**HSP90AA5P Putative heat shock protein HSP 90-alpha A5, Homo sapiens**

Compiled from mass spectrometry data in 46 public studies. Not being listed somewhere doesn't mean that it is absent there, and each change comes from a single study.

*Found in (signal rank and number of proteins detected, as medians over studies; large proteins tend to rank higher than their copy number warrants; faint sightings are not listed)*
C-33 A cells — #120 of 1400 (1 study)
medulloblastoma — #300 of 7200 (1 study)
decidua — #160 of 1900 (1 study)
adrenal gland — #240 of 3600 (1 study)
occipital cortex — #260 of 3800 (1 study)
endometrium — #290 of 4000 (1 study)
SiHa cells — #190 of 1400 (1 study)
placenta — #250 of 2500 (1 study)
temporal lobe — #370 of 3800 (1 study)
parietal cortex — #390 of 3700 (1 study)
urinary bladder — #390 of 3100 (2 studies, 140 to 640)
ovary — #440 of 3600 (2 studies, 280 to 610)
MAST109 cells — #690 of 8700 (1 study)
tonsil — #350 of 2200 (1 study)
medulla oblongata — #420 of 2900 (1 study)
Mast97 cells — #740 of 8700 (1 study)
prostate — #400 of 2500 (1 study)
KCNR cells — #790 of 8700 (1 study)
786-O cells — #350 of 1600 (1 study)
Caki-1 cells — #440 of 2200 (1 study)
B-ALL cells — #410 of 1800 (1 study)
anus — #480 of 2600 (1 study)
aortic smooth muscle cells — #700 of 5300 (1 study)
seminal vesicle — #480 of 1800 (1 study)
chorionic villi — #480 of 1500 (1 study)
appendix — #560 of 2000 (1 study)
thyroid — #640 of 2200 (1 study)
semen — #660 of 1800 (1 study)
MCF7-TR cells — #930 of 3100 (1 study)
MO3.13 cells — #730 of 1700 (3 studies, 540 to 800)
spleen — #1000 of 3200 (1 study)
seminal plasma — #500 of 780 (1 study)
testis — #890 of 2000 (1 study)
ventricular zone — #1000 of 2600 (1 study)
cortical plate — #1000 of 2600 (1 study)
iPSC-derived neural stem cells (Homo sapiens with Zika virus) — #980 of 1500 (1 study)
iPSC-derived neural stem cells (Homo sapiens with Dengue virus) — #1000 of 1500 (1 study)
kidney — #2200 of 6400 (1 study)
OCI cells — #1700 of 2900 (1 study)
PSN1 cells — #3100 of 8900 (1 study)
OCI-AML2 cells — #2400 of 4400 (1 study)
T cells — #2400 of 4400 (1 study)
Huh1 cells — #2900 of 5900 (2 studies, 490 to 5300)
OMM2.3 cells — #2200 of 3300 (1 study)
hippocampus — #3200 of 4800 (1 study)
OCI-AML3 cells — #3000 of 4300 (1 study)
kidney endothelial cells — #4900 of 8500 (1 study)
K562 cells — #4900 of 8100 (2 studies, 4800 to 5100)
lung endothelial cells — #5300 of 8500 (1 study)
CD4+ T cells — #5300 of 7700 (1 study)
HUVEC — #5700 of 8500 (1 study)
cardiac endothelial cells — #5800 of 8400 (1 study)

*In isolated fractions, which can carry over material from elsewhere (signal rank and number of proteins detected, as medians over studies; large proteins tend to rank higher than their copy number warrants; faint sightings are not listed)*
H69AR cells, membranes — #140 of 830 (1 study)
HEK293 cells, soluble fraction — #390 of 4300 (1 study)
HCT116 cells, culture medium — #600 of 2500 (1 study)

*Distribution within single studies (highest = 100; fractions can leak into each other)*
SNU-182 cells 100, HuH-6 cells 38, HLF cells 31, PLC/PRF/5 cells 29, down to HepG2 cells 14
SNU-182 cells 100, Huh-6 cells 38, HLF cells 31, PLC/PRF/5 cells 29, down to HepG2 cells 14

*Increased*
human EW-7 Ewing sarcoma cells with doxycycline-inducible EWSR1-FLI1 shRNA | doxycycline-induced EWSR1-FLI1 knockdown vs untreated | 2.6-fold (n=3)
human HEK293T cells | MG132 vs DMSO in complete medium | 2-fold (n=4)
proliferative early-passage human IMR90 lung fibroblasts | DMAG-17 (3 days) vs untreated | 2.3-fold (n=3)
human PSN1 pancreatic cancer cells | JNJ-64619178 plus indisulam (96 h) vs DMSO | 1.7-fold (n=8)
human RD-ES Ewing sarcoma cells with doxycycline-inducible EWSR1-FLI1 shRNA | doxycycline-induced EWSR1-FLI1 knockdown vs untreated | 1.7-fold (n=3)
formalin-fixed paraffin-embedded testis biopsies from men with azoospermia | Sertoli cell only syndrome vs obstructive azoospermia with normal spermatogenesis | 1.7-fold (n=9)
urothelial bladder cancer tissue from patients | stage T2-T3 grade 3 vs stage Ta grade 1 tumours | 1.6-fold (n=6)

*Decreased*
10-week cortical organoids differentiated from human induced pluripotent stem cells vs human induced pluripotent stem cells (UCLiOO017-A-1 line) | cortical organoids (IDMA medium) vs undifferentiated iPSCs | quantified only in iPSC (n=3)
formalin-fixed paraffin-embedded kidney explant tissue from humans | diabetic kidney disease vs non-diseased kidney | 1.6-fold (n=5)
human pancreatic ductal adenocarcinoma cells | sotorasib (3 days) vs DMSO | 1.6-fold (n=3)
human pancreatic ductal adenocarcinoma cells | sotorasib (5 days) vs DMSO | 1.7-fold (n=3)
human U251 glioblastoma cells under continuous temozolomide treatment | temozolomide for 6 days vs untreated | 2.4-fold (n=5)

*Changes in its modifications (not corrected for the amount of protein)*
K81 acetylation (Q58FG0): human JJN3 multiple myeloma cells | KANSL2 knockout vs wild type | 1.9-fold lower (n=4)